Caenorhabditis elegans rme-6 – Receptor-mediated endocytosis protein 6

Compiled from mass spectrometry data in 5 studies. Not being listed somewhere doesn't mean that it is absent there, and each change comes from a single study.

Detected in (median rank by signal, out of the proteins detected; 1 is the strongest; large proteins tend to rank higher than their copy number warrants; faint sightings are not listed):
whole organism  no. 2200 of 3800 (1 study)
young adult  no. 3300 of 5400 (1 study)

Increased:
day 6 vs day 0, wild type, in insoluble protein aggregates from Caenorhabditis elegans: 2.1x (n=3)
day 15 vs day 1 of adulthood, wild type, in whole adult C. elegans worms: 3x (n=4)

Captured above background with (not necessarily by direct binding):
Sip1 pull-down vs pre-immune serum control, at 20 °C, in antiserum co-immunoprecipitations from lysate of mixed-stage Caenorhabditis elegans worms: 2.3x (n=3)